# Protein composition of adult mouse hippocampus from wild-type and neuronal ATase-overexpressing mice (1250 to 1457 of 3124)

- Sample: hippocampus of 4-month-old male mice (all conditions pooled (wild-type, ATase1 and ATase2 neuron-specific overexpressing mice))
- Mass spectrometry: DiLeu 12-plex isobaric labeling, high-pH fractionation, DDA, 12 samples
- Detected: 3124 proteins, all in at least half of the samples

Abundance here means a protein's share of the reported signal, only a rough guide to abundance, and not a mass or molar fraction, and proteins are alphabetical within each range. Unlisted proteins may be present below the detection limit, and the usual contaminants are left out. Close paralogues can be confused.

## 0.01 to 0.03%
- Aarsd1 Alanyl-tRNA editing protein Aarsd1
- Abcb1a/Abcb1b ATP-dependent translocase ABCB1
- Abhd16a Phosphatidylserine lipase ABHD16A
- Acat2 Acetyl-CoA acetyltransferase, cytosolic
- Acss1 Acetyl-coenzyme A synthetase 2-like, mitochondrial
- Adam22 Disintegrin and metalloproteinase domain-containing protein 22
- Adgrb1 Adhesion G protein-coupled receptor B1
- Agfg1 Arf-GAP domain and FG repeat-containing protein 1
- Ahsa1 Activator of 90 kDa heat shock protein ATPase homolog 1
- Aip AH receptor-interacting protein
- Alcam CD166 antigen
- Aldh3a2 Aldehyde dehydrogenase family 3 member A2
- Alyref THO complex subunit 4
- Anln Anillin
- Anp32a/Anp32c Acidic leucine-rich nuclear phosphoprotein 32 family member A
- Anxa7 Annexin A7
- Ap3d1 AP-3 complex subunit delta-1
- Aplp1 Amyloid beta precursor like protein 1
- Arhgap1 Rho GTPase-activating protein 1
- Arhgap21 Rho GTPase-activating protein 21
- Arpc5l Actin-related protein 2/3 complex subunit 5-like protein
- Asl Argininosuccinate lyase
- Atic Bifunctional purine biosynthesis protein ATIC
- Atl3 Atlastin-3
- Atp6v1f V-type proton ATPase subunit F
- Atp9a Probable phospholipid-transporting ATPase IIA
- Bcr Breakpoint cluster region protein
- Bles03 UPF0696 protein C11orf68 homolog
- Blmh Bleomycin hydrolase
- Bpgm Bisphosphoglycerate mutase
- Btbd17 BTB/POZ domain-containing protein 17
- Bzw1 eIF5-mimic protein 2
- Cacna1e Voltage-dependent R-type calcium channel subunit alpha-1E
- Cacnb4 Voltage-dependent L-type calcium channel subunit beta-4
- Camkk2 Calcium/calmodulin-dependent protein kinase kinase 2
- Camsap2 Calmodulin-regulated spectrin-associated protein 2
- Capn5 Calpain-5
- Carmil2 Capping protein, Arp2/3 and myosin-I linker protein 2
- Cc2d1a Coiled-coil and C2 domain-containing protein 1A
- Cdk16 Cyclin-dependent kinase 16
- Cend1 Cell cycle exit and neuronal differentiation protein 1
- Cfl2 Cofilin-2
- Chmp3 Charged multivesicular body protein 3
- Cit Citron Rho-interacting kinase
- Cldn11 Claudin-11
- Cluh Clustered mitochondria protein homolog
- Cmpk2 UMP-CMP kinase 2, mitochondrial
- Cmtr1 Cap-specific mRNA (nucleoside-2'-O-)-methyltransferase 1
- Cnrip1 CB1 cannabinoid receptor-interacting protein 1
- Copb1 Coatomer subunit beta
- Coq6 Ubiquinone biosynthesis monooxygenase COQ6, mitochondrial
- Csmd1 CUB and sushi domain-containing protein 1
- Csnk2a2 Casein kinase II subunit alpha'
- Cul5 Cullin-5
- Dclk2 Serine/threonine-protein kinase DCLK2
- Dmtn Dematin
- Dpp3 Dipeptidyl peptidase 3
- Drg2 Developmentally-regulated GTP-binding protein 2
- Eef1d Elongation factor 1-delta
- Eif2s2 Eukaryotic translation initiation factor 2 subunit 2
- Eif3g Eukaryotic translation initiation factor 3 subunit G
- Eif3i Eukaryotic translation initiation factor 3 subunit I
- Eif4a3 Eukaryotic initiation factor 4A-III
- Eif4g3 Eukaryotic translation initiation factor 4 gamma 3
- Elfn2 Protein phosphatase 1 regulatory subunit 29
- Elob Elongin-B
- Eml1 Echinoderm microtubule-associated protein-like 1
- Enpp6 Glycerophosphocholine cholinephosphodiesterase ENPP6
- Entpd2 Ectonucleoside triphosphate diphosphohydrolase 2
- Esyt1 Extended synaptotagmin-1
- Exoc1 Exocyst complex component 1
- Fahd2a Oxaloacetate tautomerase Fahd2a, mitochondrial
- Gabarapl2 Gamma-aminobutyric acid receptor-associated protein-like 2
- Gabbr2 Gamma-aminobutyric acid type B receptor subunit 2
- Gcn1 Stalled ribosome sensor GCN1
- Gldc Glycine dehydrogenase (decarboxylating), mitochondrial
- Gna11 Guanine nucleotide-binding protein subunit alpha-11
- Gnl1 Guanine nucleotide-binding protein-like 1
- Gpd1l Glycerol-3-phosphate dehydrogenase 1-like protein
- Gphn Gephyrin
- Gpr37l1 G-protein coupled receptor 37-like 1
- Gria3 Glutamate receptor 3
- Grm7 Metabotropic glutamate receptor 7
- Gtf2i General transcription factor II-I
- Hap1 Huntingtin-associated protein 1
- Hars1 Histidine--tRNA ligase, cytoplasmic
- Hdac6 Protein deacetylase HDAC6
- Hebp1 Heme-binding protein 1
- Hecw2 E3 ubiquitin-protein ligase HECW2
- Hip1 Huntingtin-interacting protein 1
- Iars1 Isoleucine--tRNA ligase, cytoplasmic
- Iba57 Iron-sulfur cluster assembly factor IBA57, mitochondrial
- Idh1 Isocitrate dehydrogenase [NADP] cytoplasmic
- Ipo7 Importin-7
- Itch E3 ubiquitin-protein ligase Itchy
- Kalrn Kalirin
- Kcna1 Potassium voltage-gated channel subfamily A member 1
- Kcnab2 Voltage-gated potassium channel subunit beta-2
- Kras GTPase KRas
- Lingo1 Leucine-rich repeat and immunoglobulin-like domain-containing nogo receptor-interacting protein 1
- Ly6h Lymphocyte antigen 6H
- Maoa Amine oxidase [flavin-containing] A
- Map4k3 Mitogen-activated protein kinase kinase kinase kinase 3
- Mark1 Serine/threonine-protein kinase MARK1
- Mark4 MAP/microtubule affinity-regulating kinase 4
- Mettl26 Methyltransferase-like 26
- Mmab Corrinoid adenosyltransferase MMAB
- Mpc1 Mitochondrial pyruvate carrier 1
- Mpdz Multiple PDZ domain protein
- Msrb2 Methionine-R-sulfoxide reductase B2, mitochondrial
- Mtdh Protein LYRIC
- Mtx2 Metaxin-2
- Myo1d Unconventional myosin-Id
- Ndufa6 NADH dehydrogenase [ubiquinone] 1 alpha subcomplex subunit 6
- Ndufaf1 Complex I intermediate-associated protein 30, mitochondrial
- Nectin1 Nectin-1
- Nfu1 NFU1 iron-sulfur cluster scaffold homolog, mitochondrial
- Ngef Ephexin-1
- Nid1 Nidogen-1
- Nucb1 Nucleobindin-1
- Nudcd3 NudC domain-containing protein 3
- Ociad1 OCIA domain-containing protein 1
- Pak2 Serine/threonine-protein kinase PAK 2
- Palm Paralemmin-1
- Pcmt1 Protein-L-isoaspartate(D-aspartate) O-methyltransferase
- Pde1b Dual specificity calcium/calmodulin-dependent 3',5'-cyclic nucleotide phosphodiesterase 1B
- Pepd Xaa-Pro dipeptidase
- Pgls 6-phosphogluconolactonase
- Pgs1 CDP-diacylglycerol--glycerol-3-phosphate 3-phosphatidyltransferase, mitochondrial
- Picalm Phosphatidylinositol-binding clathrin assembly protein
- Pik3r2/Pik3r3 Phosphatidylinositol 3-kinase regulatory subunit beta
- Plaa Phospholipase A-2-activating protein
- Pls3 Plastin-3
- Pmpca Mitochondrial-processing peptidase subunit alpha
- Pnkd Probable thioesterase PNKD
- Ppp1r2 Protein phosphatase inhibitor 2
- Ppp1r21 Protein phosphatase 1 regulatory subunit 21
- Ppp6c Serine/threonine-protein phosphatase 6 catalytic subunit
- Ppt1 Palmitoyl-protein thioesterase 1
- Prrc2c Protein PRRC2C
- Prxl2b Prostamide/prostaglandin F synthase
- Psmc1 26S proteasome regulatory subunit 4
- Psmd3 26S proteasome non-ATPase regulatory subunit 3
- Psmd7 26S proteasome non-ATPase regulatory subunit 7
- Ptpra Receptor-type tyrosine-protein phosphatase alpha
- Ptprn2 Receptor-type tyrosine-protein phosphatase N2
- Pycr3 Pyrroline-5-carboxylate reductase 3
- Qars1 Glutamine--tRNA ligase
- Rab33b Ras-related protein Rab-33B
- Rab7a Ras-related protein Rab-7a
- Rabep1 Rab GTPase-binding effector protein 1
- Rabl6 Rab-like protein 6
- Ranbp1 Ran-specific GTPase-activating protein
- Rgs14 Regulator of G-protein signaling 14
- Rhot1 Mitochondrial Rho GTPase 1
- Rpl21 Large ribosomal subunit protein eL21
- Rpl26 Large ribosomal subunit protein uL24
- Rpl35a Large ribosomal subunit protein eL33
- Rpl7a Large ribosomal subunit protein eL8
- Rps12 Small ribosomal subunit protein eS12
- Rps14 Small ribosomal subunit protein uS11
- Rps21 Small ribosomal subunit protein eS21
- Rps23 Small ribosomal subunit protein uS12
- Rpsa Small ribosomal subunit protein uS2
- Rragc Ras-related GTP-binding protein C
- Sbds Ribosome maturation protein SBDS
- Sema4d Semaphorin-4D
- Sema7a Semaphorin-7A
- Serpina1c/Serpina1a Alpha-1-antitrypsin 1-3
- Setd7 Histone-lysine N-methyltransferase SETD7
- Sfxn1 Sideroflexin-1
- Sipa1l3 Signal-induced proliferation-associated 1-like protein 3
- Slc25a18 Mitochondrial glutamate carrier 2
- Slc6a17 Sodium-dependent neutral amino acid transporter SLC6A17
- Slc6a7 Sodium-dependent proline transporter
- Smc1a Structural maintenance of chromosomes protein 1A
- Sms Spermine synthase
- Smyd5 Protein-lysine N-trimethyltransferase SMYD5
- Snap47 Synaptosomal-associated protein 47
- Snta1 Alpha-1-syntrophin
- Snx1 Sorting nexin-1
- Snx2 Sorting nexin-2
- Sod2 Superoxide dismutase [Mn], mitochondrial
- Sorl1 Sortilin-related receptor
- Srm Spermidine synthase
- Srr Serine racemase
- Srsf1 Serine/arginine-rich splicing factor 1
- Stmn3 Stathmin-3
- Stxbp5l Syntaxin-binding protein 5-like
- Stxbp6 Syntaxin-binding protein 6
- Supt5h Transcription elongation factor SPT5
- Tars3 Threonine--tRNA ligase 2, cytoplasmic
- Tbc1d24 TBC1 domain family member 24
- Tbk1 Serine/threonine-protein kinase TBK1
- Tinagl1 Tubulointerstitial nephritis antigen-like
- Tpt1 Translationally-controlled tumor protein
- Trim46 Tripartite motif-containing protein 46
- Ube2m NEDD8-conjugating enzyme Ubc12
- Ubqln2 Ubiquilin-2
- Uso1 General vesicular transport factor p115
- Usp7 Ubiquitin carboxyl-terminal hydrolase 7
- Vps13a Intermembrane lipid transfer protein VPS13A
- Vps26b Vacuolar protein sorting-associated protein 26B
- Wbp2 WW domain-binding protein 2
- Wdr48 WD repeat-containing protein 48
- Wipf3 WAS/WASL-interacting protein family member 3
- Xrn2 5'-3' exoribonuclease 2
- Ykt6 Synaptobrevin homolog YKT6